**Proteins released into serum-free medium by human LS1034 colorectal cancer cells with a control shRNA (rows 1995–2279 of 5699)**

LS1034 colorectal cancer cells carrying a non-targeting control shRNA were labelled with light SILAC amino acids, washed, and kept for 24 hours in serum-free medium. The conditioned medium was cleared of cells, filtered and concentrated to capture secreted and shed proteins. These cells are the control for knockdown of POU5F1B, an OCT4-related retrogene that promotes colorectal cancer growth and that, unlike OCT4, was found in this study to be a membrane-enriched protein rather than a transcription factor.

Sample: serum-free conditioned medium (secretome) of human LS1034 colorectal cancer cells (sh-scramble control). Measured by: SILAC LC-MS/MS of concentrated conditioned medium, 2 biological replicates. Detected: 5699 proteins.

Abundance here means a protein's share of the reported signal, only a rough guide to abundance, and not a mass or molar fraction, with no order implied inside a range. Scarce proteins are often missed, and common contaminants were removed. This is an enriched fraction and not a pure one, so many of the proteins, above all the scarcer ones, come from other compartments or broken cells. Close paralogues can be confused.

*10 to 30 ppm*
{"symbol": "ABCF1", "description": "ATP-binding cassette sub-family F member 1"}
{"symbol": "ABHD10", "description": "Palmitoyl-protein thioesterase ABHD10, mitochondrial"}
{"symbol": "ACAA1", "description": "3-ketoacyl-CoA thiolase, peroxisomal"}
{"symbol": "ACSS2", "description": "Acetyl-coenzyme A synthetase, cytoplasmic"}
{"symbol": "ACTR1B", "description": "Beta-centractin"}
{"symbol": "AGA", "description": "N(4)-(beta-N-acetylglucosaminyl)-L-asparaginase"}
{"symbol": "AHCTF1", "description": "Protein ELYS"}
{"symbol": "AKAP13", "description": "A-kinase anchor protein 13"}
{"symbol": "AMDHD2", "description": "N-acetylglucosamine-6-phosphate deacetylase"}
{"symbol": "AMPD2", "description": "AMP deaminase 2"}
{"symbol": "ANXA11", "description": "Annexin A11"}
{"symbol": "ANXA4", "description": "Annexin A4"}
{"symbol": "ANXA7", "description": "Annexin A7"}
{"symbol": "AP3D1", "description": "AP-3 complex subunit delta-1"}
{"symbol": "ARF1/ARF3", "description": "ADP-ribosylation factor 1"}
{"symbol": "ARFGAP1", "description": "ADP-ribosylation factor GTPase-activating protein 1"}
{"symbol": "ARFGEF2", "description": "Brefeldin A-inhibited guanine nucleotide-exchange protein 2"}
{"symbol": "ARHGEF7", "description": "Rho guanine nucleotide exchange factor 7"}
{"symbol": "ARL2BP", "description": "ADP-ribosylation factor-like protein 2-binding protein"}
{"symbol": "ARPIN", "description": "Arpin"}
{"symbol": "ARSB", "description": "Arylsulfatase B"}
{"symbol": "ATG16L1", "description": "Autophagy-related protein 16-1"}
{"symbol": "ATL3", "description": "Atlastin-3"}
{"symbol": "ATP6V1F", "description": "V-type proton ATPase subunit F"}
{"symbol": "B4GALT5", "description": "Beta-1,4-galactosyltransferase 5"}
{"symbol": "BAG5", "description": "BAG family molecular chaperone regulator 5"}
{"symbol": "BAX", "description": "Apoptosis regulator BAX"}
{"symbol": "BCL2L15", "description": "Bcl-2-like protein 15"}
{"symbol": "BID", "description": "BH3-interacting domain death agonist"}
{"symbol": "BIRC6", "description": "Dual E2 ubiquitin-conjugating enzyme/E3 ubiquitin-protein ligase BIRC6"}
{"symbol": "BRK1", "description": "Protein BRICK1"}
{"symbol": "C1orf50", "description": "Uncharacterized protein C1orf50"}
{"symbol": "C2orf69", "description": "Mitochondrial protein C2orf69"}
{"symbol": "C5orf22", "description": "UPF0489 protein C5orf22"}
{"symbol": "CA12", "description": "Carbonic anhydrase 12"}
{"symbol": "CANX", "description": "Calnexin"}
{"symbol": "CAPN2", "description": "Calpain-2 catalytic subunit"}
{"symbol": "CBL", "description": "E3 ubiquitin-protein ligase CBL"}
{"symbol": "CBX1", "description": "Chromobox protein homolog 1"}
{"symbol": "CCDC9", "description": "Coiled-coil domain-containing protein 9"}
{"symbol": "CCL5", "description": "C-C motif chemokine 5"}
{"symbol": "CCN1", "description": "CCN family member 1"}
{"symbol": "CD58", "description": "Lymphocyte function-associated antigen 3"}
{"symbol": "CDC34", "description": "Ubiquitin-conjugating enzyme E2 R1"}
{"symbol": "CDC5L", "description": "Cell division cycle 5-like protein"}
{"symbol": "CEACAM5", "description": "Cell adhesion molecule CEACAM5"}
{"symbol": "CEP290", "description": "Centrosomal protein of 290 kDa"}
{"symbol": "CETN2", "description": "Centrin-2"}
{"symbol": "CFAP20", "description": "Cilia- and flagella-associated protein 20"}
{"symbol": "CFDP1", "description": "Craniofacial development protein 1"}
{"symbol": "CHMP5", "description": "Charged multivesicular body protein 5"}
{"symbol": "CIAO1", "description": "Probable cytosolic iron-sulfur protein assembly protein CIAO1"}
{"symbol": "CLCN3", "description": "H(+)/Cl(-) exchange transporter 3"}
{"symbol": "CNN3", "description": "Calponin-3"}
{"symbol": "COL5A2", "description": "Collagen alpha-2(V) chain"}
{"symbol": "COMP", "description": "Cartilage oligomeric matrix protein"}
{"symbol": "COPG2", "description": "Coatomer subunit gamma-2"}
{"symbol": "COX17", "description": "Cytochrome c oxidase copper chaperone"}
{"symbol": "CPNE3", "description": "Copine-3"}
{"symbol": "CSK", "description": "Tyrosine-protein kinase CSK"}
{"symbol": "CTNNA2", "description": "Catenin alpha-2"}
{"symbol": "CXADR", "description": "Coxsackievirus and adenovirus receptor"}
{"symbol": "CXCL16", "description": "C-X-C motif chemokine 16"}
{"symbol": "DCK", "description": "Deoxycytidine kinase"}
{"symbol": "DDX19A", "description": "ATP-dependent RNA helicase DDX19A"}
{"symbol": "DDX46", "description": "Probable ATP-dependent RNA helicase DDX46"}
{"symbol": "DEK", "description": "Protein DEK"}
{"symbol": "DHRS11", "description": "Dehydrogenase/reductase SDR family member 11"}
{"symbol": "DHX29", "description": "ATP-dependent RNA helicase DHX29"}
{"symbol": "DHX36", "description": "ATP-dependent DNA/RNA helicase DHX36"}
{"symbol": "DIAPH3", "description": "Protein diaphanous homolog 3"}
{"symbol": "DIDO1", "description": "Death-inducer obliterator 1"}
{"symbol": "DNM2", "description": "Dynamin-2"}
{"symbol": "ECE1", "description": "Endothelin-converting enzyme 1"}
{"symbol": "EHD1", "description": "EH domain-containing protein 1"}
{"symbol": "EHD4", "description": "EH domain-containing protein 4"}
{"symbol": "EIF1AD", "description": "Probable RNA-binding protein EIF1AD"}
{"symbol": "EIF2AK2", "description": "Interferon-induced, double-stranded RNA-activated protein kinase"}
{"symbol": "EMSY", "description": "BRCA2-interacting transcriptional repressor EMSY"}
{"symbol": "ENDOD1", "description": "Endonuclease domain-containing 1 protein"}
{"symbol": "EPHX2", "description": "Bifunctional epoxide hydrolase 2"}
{"symbol": "ERBB2", "description": "Receptor tyrosine-protein kinase erbB-2"}
{"symbol": "ERBIN", "description": "Erbin"}
{"symbol": "ERO1A", "description": "ERO1-like protein alpha"}
{"symbol": "EXOSC6", "description": "Exosome complex component MTR3"}
{"symbol": "FAIM", "description": "Fas apoptotic inhibitory molecule 1"}
{"symbol": "FAS", "description": "Tumor necrosis factor receptor superfamily member 6"}
{"symbol": "FBXO22", "description": "F-box only protein 22"}
{"symbol": "FHL2", "description": "Four and a half LIM domains protein 2"}
{"symbol": "FKBP5", "description": "Peptidyl-prolyl cis-trans isomerase FKBP5"}
{"symbol": "FUT4", "description": "Alpha-(1,3)-fucosyltransferase 4"}
{"symbol": "FXR1", "description": "RNA-binding protein FXR1"}
{"symbol": "GALNT3", "description": "Polypeptide N-acetylgalactosaminyltransferase 3"}
{"symbol": "GBP1", "description": "Guanylate-binding protein 1"}
{"symbol": "GCSH", "description": "Glycine cleavage system H protein, mitochondrial"}
{"symbol": "GMPPB", "description": "Mannose-1-phosphate guanylyltransferase catalytic subunit beta"}
{"symbol": "GNAI2/GNAI1", "description": "Guanine nucleotide-binding protein G(i) subunit alpha-2"}
{"symbol": "GOLGA2", "description": "Golgin subfamily A member 2"}
{"symbol": "GOSR1", "description": "Golgi SNAP receptor complex member 1"}
{"symbol": "GOSR2", "description": "Golgi SNAP receptor complex member 2"}
{"symbol": "GPD1", "description": "Glycerol-3-phosphate dehydrogenase [NAD(+)], cytoplasmic"}
{"symbol": "GSKIP", "description": "GSK3B-interacting protein"}
{"symbol": "GSTT2B/GSTT2", "description": "Glutathione S-transferase theta-2B"}
{"symbol": "H1-4/H1-1", "description": "Histone H1.4"}
{"symbol": "H1-5", "description": "Histone H1.5"}
{"symbol": "HDAC1", "description": "Histone deacetylase 1"}
{"symbol": "HMG20A", "description": "High mobility group protein 20A"}
{"symbol": "HMOX1", "description": "Heme oxygenase 1"}
{"symbol": "HNRNPH2", "description": "Heterogeneous nuclear ribonucleoprotein H2"}
{"symbol": "HNRNPLL", "description": "Heterogeneous nuclear ribonucleoprotein L-like"}
{"symbol": "HOOK3", "description": "Protein Hook homolog 3"}
{"symbol": "HPF1", "description": "Histone PARylation factor 1"}
{"symbol": "IARS2", "description": "Isoleucine--tRNA ligase, mitochondrial"}
{"symbol": "IDH2", "description": "Isocitrate dehydrogenase [NADP], mitochondrial"}
{"symbol": "IGFBP3", "description": "Insulin-like growth factor-binding protein 3"}
{"symbol": "IGSF3", "description": "Immunoglobulin superfamily member 3"}
{"symbol": "IL6R", "description": "Interleukin-6 receptor subunit alpha"}
{"symbol": "IL6ST", "description": "Interleukin-6 receptor subunit beta"}
{"symbol": "IPO4", "description": "Importin-4"}
{"symbol": "IRGQ", "description": "Immunity-related GTPase family Q protein"}
{"symbol": "ITCH", "description": "E3 ubiquitin-protein ligase Itchy homolog"}
{"symbol": "ITSN2", "description": "Intersectin-2"}
{"symbol": "JAG2", "description": "Protein jagged-2"}
{"symbol": "KDM1A", "description": "Lysine-specific histone demethylase 1A"}
{"symbol": "LAMTOR2", "description": "Ragulator complex protein LAMTOR2"}
{"symbol": "LARS1", "description": "Leucine--tRNA ligase, cytoplasmic"}
{"symbol": "LGALS8", "description": "Galectin-8"}
{"symbol": "LIMK1", "description": "LIM domain kinase 1"}
{"symbol": "LPL", "description": "Lipoprotein lipase"}
{"symbol": "LRP11", "description": "Low-density lipoprotein receptor-related protein 11"}
{"symbol": "LRP8", "description": "Low-density lipoprotein receptor-related protein 8"}
{"symbol": "LRRC19", "description": "Leucine-rich repeat-containing protein 19"}
{"symbol": "MAN1B1", "description": "Endoplasmic reticulum mannosyl-oligosaccharide 1,2-alpha-mannosidase"}
{"symbol": "MAPK3", "description": "Mitogen-activated protein kinase 3"}
{"symbol": "MAPKAPK3", "description": "MAP kinase-activated protein kinase 3"}
{"symbol": "MCM5", "description": "DNA replication licensing factor MCM5"}
{"symbol": "MDC1", "description": "Mediator of DNA damage checkpoint protein 1"}
{"symbol": "MGAT2", "description": "Alpha-1,6-mannosyl-glycoprotein 2-beta-N-acetylglucosaminyltransferase"}
{"symbol": "Mgu", "description": "Uroporphyrinogen-III synthase"}
{"symbol": "MORF4L1", "description": "Mortality factor 4-like protein 1"}
{"symbol": "MORF4L2", "description": "Mortality factor 4-like protein 2"}
{"symbol": "MTREX", "description": "Exosome RNA helicase MTR4"}
{"symbol": "MX1", "description": "Interferon-induced GTP-binding protein Mx1"}
{"symbol": "MYO1E", "description": "Unconventional myosin-Ie"}
{"symbol": "NCKAP1", "description": "Nck-associated protein 1"}
{"symbol": "NDUFA4", "description": "Cytochrome c oxidase subunit NDUFA4"}
{"symbol": "NEBL", "description": "Nebulette"}
{"symbol": "NECAP1", "description": "Adaptin ear-binding coat-associated protein 1"}
{"symbol": "NFYC", "description": "Nuclear transcription factor Y subunit gamma"}
{"symbol": "NLE1", "description": "Notchless protein homolog 1"}
{"symbol": "NOLC1", "description": "Nucleolar and coiled-body phosphoprotein 1"}
{"symbol": "NPLOC4", "description": "Nuclear protein localization protein 4 homolog"}
{"symbol": "NSF", "description": "Vesicle-fusing ATPase"}
{"symbol": "NSMAF", "description": "Protein FAN"}
{"symbol": "NUDCD3", "description": "NudC domain-containing protein 3"}
{"symbol": "NUP43", "description": "Nucleoporin Nup43"}
{"symbol": "OAS1", "description": "2'-5'-oligoadenylate synthase 1"}
{"symbol": "PAPSS1", "description": "Bifunctional 3'-phosphoadenosine 5'-phosphosulfate synthase 1"}
{"symbol": "PCID2", "description": "PCI domain-containing protein 2"}
{"symbol": "PDCL3", "description": "Phosducin-like protein 3"}
{"symbol": "PDHX", "description": "Pyruvate dehydrogenase protein X component, mitochondrial"}
{"symbol": "PDIA5", "description": "Protein disulfide-isomerase A5"}
{"symbol": "PF4/PF4V1", "description": "Platelet factor 4"}
{"symbol": "PFDN4", "description": "Prefoldin subunit 4"}
{"symbol": "PHLDB1", "description": "Pleckstrin homology-like domain family B member 1"}
{"symbol": "PLBD1", "description": "Phospholipase B-like 1"}
{"symbol": "PLEKHA6", "description": "Pleckstrin homology domain-containing family A member 6"}
{"symbol": "PLXNB1", "description": "Plexin-B1"}
{"symbol": "POLR1D", "description": "DNA-directed RNA polymerases I and III subunit RPAC2"}
{"symbol": "POMGNT1", "description": "Protein O-linked-mannose beta-1,2-N-acetylglucosaminyltransferase 1"}
{"symbol": "PPCDC", "description": "Phosphopantothenoylcysteine decarboxylase"}
{"symbol": "PPM1H", "description": "Protein phosphatase 1H"}
{"symbol": "PPP1R10", "description": "Serine/threonine-protein phosphatase 1 regulatory subunit 10"}
{"symbol": "PPP1R14D", "description": "Protein phosphatase 1 regulatory subunit 14D"}
{"symbol": "PPP3R1", "description": "Calcineurin subunit B type 1"}
{"symbol": "PPP4R2", "description": "Serine/threonine-protein phosphatase 4 regulatory subunit 2"}
{"symbol": "PRDX4", "description": "Peroxiredoxin-4"}
{"symbol": "PRKAR1A", "description": "cAMP-dependent protein kinase type I-alpha regulatory subunit"}
{"symbol": "PRPF4", "description": "U4/U6 small nuclear ribonucleoprotein Prp4"}
{"symbol": "PRR15", "description": "Proline-rich protein 15"}
{"symbol": "PSMF1", "description": "Proteasome inhibitor PI31 subunit"}
{"symbol": "PSMG1", "description": "Proteasome assembly chaperone 1"}
{"symbol": "PTBP3", "description": "Polypyrimidine tract-binding protein 3"}
{"symbol": "PTGR2", "description": "Prostaglandin reductase 2"}
{"symbol": "PXN", "description": "Paxillin"}
{"symbol": "QTRT1", "description": "Queuine tRNA-ribosyltransferase catalytic subunit 1"}
{"symbol": "RAB21", "description": "Ras-related protein Rab-21"}
{"symbol": "RAB25", "description": "Ras-related protein Rab-25"}
{"symbol": "RABL6", "description": "Rab-like protein 6"}
{"symbol": "RBBP5", "description": "Retinoblastoma-binding protein 5"}
{"symbol": "RBM17", "description": "Splicing factor 45"}
{"symbol": "RBM26", "description": "RNA-binding protein 26"}
{"symbol": "RBM39", "description": "RNA-binding protein 39"}
{"symbol": "RBPJ", "description": "Recombining binding protein suppressor of hairless"}
{"symbol": "REEP5", "description": "Receptor expression-enhancing protein 5"}
{"symbol": "RGMB", "description": "Repulsive guidance molecule B"}
{"symbol": "RGS3", "description": "Regulator of G-protein signaling 3"}
{"symbol": "RNASE7", "description": "Ribonuclease 7"}
{"symbol": "RNASEH2C", "description": "Ribonuclease H2 subunit C"}
{"symbol": "RNF114", "description": "E3 ubiquitin-protein ligase RNF114"}
{"symbol": "RNF149", "description": "E3 ubiquitin-protein ligase RNF149"}
{"symbol": "RNF213", "description": "E3 ubiquitin-protein ligase RNF213"}
{"symbol": "RPL17", "description": "Large ribosomal subunit protein uL22"}
{"symbol": "RPL19", "description": "Large ribosomal subunit protein eL19"}
{"symbol": "RPL23", "description": "Large ribosomal subunit protein uL14"}
{"symbol": "RPL30", "description": "Large ribosomal subunit protein eL30"}
{"symbol": "RPL38", "description": "Large ribosomal subunit protein eL38"}
{"symbol": "RPL6", "description": "Large ribosomal subunit protein eL6"}
{"symbol": "RPL9", "description": "Large ribosomal subunit protein uL6"}
{"symbol": "RPRD1A", "description": "Regulation of nuclear pre-mRNA domain-containing protein 1A"}
{"symbol": "RPS11", "description": "Small ribosomal subunit protein uS17"}
{"symbol": "RPS13", "description": "Small ribosomal subunit protein uS15"}
{"symbol": "RPS5", "description": "Small ribosomal subunit protein uS7"}
{"symbol": "RPS8", "description": "Small ribosomal subunit protein eS8"}
{"symbol": "RRM1", "description": "Ribonucleoside-diphosphate reductase large subunit"}
{"symbol": "RTF2", "description": "Replication termination factor 2"}
{"symbol": "SAAL1", "description": "Protein SAAL1"}
{"symbol": "SAMD9", "description": "Sterile alpha motif domain-containing protein 9"}
{"symbol": "SAMHD1", "description": "Deoxynucleoside triphosphate triphosphohydrolase SAMHD1"}
{"symbol": "SAP30BP", "description": "SAP30-binding protein"}
{"symbol": "SARG", "description": "Specifically androgen-regulated gene protein"}
{"symbol": "SCRIB", "description": "Protein scribble homolog"}
{"symbol": "SEC24B", "description": "Protein transport protein Sec24B"}
{"symbol": "SEMA3F", "description": "Semaphorin-3F"}
{"symbol": "SEMA3G", "description": "Semaphorin-3G"}
{"symbol": "SEPHS2", "description": "Selenide, water dikinase 2"}
{"symbol": "SERPINE1", "description": "Plasminogen activator inhibitor 1"}
{"symbol": "SIN3A", "description": "Paired amphipathic helix protein Sin3a"}
{"symbol": "SLBP", "description": "Histone RNA hairpin-binding protein"}
{"symbol": "SLC2A3/SLC2A14", "description": "Solute carrier family 2, facilitated glucose transporter member 3"}
{"symbol": "SLC39A6", "description": "Zinc transporter ZIP6"}
{"symbol": "SLC44A1", "description": "Choline transporter-like protein 1"}
{"symbol": "SMNDC1", "description": "Survival of motor neuron-related-splicing factor 30"}
{"symbol": "SMU1", "description": "WD40 repeat-containing protein SMU1"}
{"symbol": "SNRNP40", "description": "U5 small nuclear ribonucleoprotein 40 kDa protein"}
{"symbol": "SNRPA1", "description": "U2 small nuclear ribonucleoprotein A'"}
{"symbol": "SNRPC", "description": "U1 small nuclear ribonucleoprotein C"}
{"symbol": "SNX27", "description": "Sorting nexin-27"}
{"symbol": "SNX30", "description": "Sorting nexin-30"}
{"symbol": "SRSF10", "description": "Serine/arginine-rich splicing factor 10"}
{"symbol": "STAM2", "description": "Signal transducing adapter molecule 2"}
{"symbol": "SUCLG2", "description": "Succinate--CoA ligase [GDP-forming] subunit beta, mitochondrial"}
{"symbol": "SYMPK", "description": "Symplekin"}
{"symbol": "SYPL1", "description": "Synaptophysin-like protein 1"}
{"symbol": "TATDN2", "description": "3'-5' RNA nuclease TATDN2"}
{"symbol": "TGFBR3", "description": "Transforming growth factor beta receptor type 3"}
{"symbol": "THOC3", "description": "THO complex subunit 3"}
{"symbol": "TIMP4", "description": "Metalloproteinase inhibitor 4"}
{"symbol": "TMCO4", "description": "Transmembrane and coiled-coil domain-containing protein 4"}
{"symbol": "TMPRSS11E", "description": "Transmembrane protease serine 11E"}
{"symbol": "TNFRSF12A", "description": "Tumor necrosis factor receptor superfamily member 12A"}
{"symbol": "TNFRSF21", "description": "Tumor necrosis factor receptor superfamily member 21"}
{"symbol": "TNPO2", "description": "Transportin-2"}
{"symbol": "TOR1AIP1", "description": "Torsin-1A-interacting protein 1"}
{"symbol": "TRAPPC2L", "description": "Trafficking protein particle complex subunit 2-like protein"}
{"symbol": "TRIM2", "description": "Tripartite motif-containing protein 2"}
{"symbol": "TRIM21", "description": "E3 ubiquitin-protein ligase TRIM21"}
{"symbol": "TRIOBP", "description": "TRIO and F-actin-binding protein"}
{"symbol": "TRMT6", "description": "tRNA (adenine(58)-N(1))-methyltransferase non-catalytic subunit TRM6"}
{"symbol": "TRMT61A", "description": "tRNA (adenine(58)-N(1))-methyltransferase catalytic subunit TRMT61A"}
{"symbol": "TSR2", "description": "Pre-rRNA-processing protein TSR2 homolog"}
{"symbol": "TTC1", "description": "Tetratricopeptide repeat protein 1"}
{"symbol": "TUBB2B", "description": "Tubulin beta-2B chain"}
{"symbol": "UBAP2", "description": "Ubiquitin-associated protein 2"}
{"symbol": "UBE2D1/UBE2D4", "description": "Ubiquitin-conjugating enzyme E2 D1"}
{"symbol": "UBE4A", "description": "Ubiquitin conjugation factor E4 A"}
{"symbol": "UBQLN4", "description": "Ubiquilin-4"}
{"symbol": "UBTF", "description": "Nucleolar transcription factor 1"}
{"symbol": "UBXN1", "description": "UBX domain-containing protein 1"}
{"symbol": "UBXN4", "description": "UBX domain-containing protein 4"}
{"symbol": "UBXN7", "description": "UBX domain-containing protein 7"}
{"symbol": "ULK3", "description": "Serine/threonine-protein kinase ULK3"}
{"symbol": "USP11", "description": "Ubiquitin carboxyl-terminal hydrolase 11"}
{"symbol": "UXS1", "description": "UDP-glucuronic acid decarboxylase 1"}
{"symbol": "VAMP7", "description": "Vesicle-associated membrane protein 7"}
{"symbol": "VASN", "description": "Vasorin"}
{"symbol": "VGF", "description": "Neurosecretory protein VGF"}
{"symbol": "VPS36", "description": "Vacuolar protein-sorting-associated protein 36"}
{"symbol": "VPS4B", "description": "Vacuolar protein sorting-associated protein 4B"}
{"symbol": "VRK1", "description": "Serine/threonine-protein kinase VRK1"}
{"symbol": "WDHD1", "description": "WD repeat and HMG-box DNA-binding protein 1"}
{"symbol": "WFS1", "description": "Wolframin"}
{"symbol": "ZC3H4", "description": "Zinc finger CCCH domain-containing protein 4"}
{"symbol": "ZDHHC5", "description": "Palmitoyltransferase ZDHHC5"}
{"symbol": "ZFR", "description": "Zinc finger RNA-binding protein"}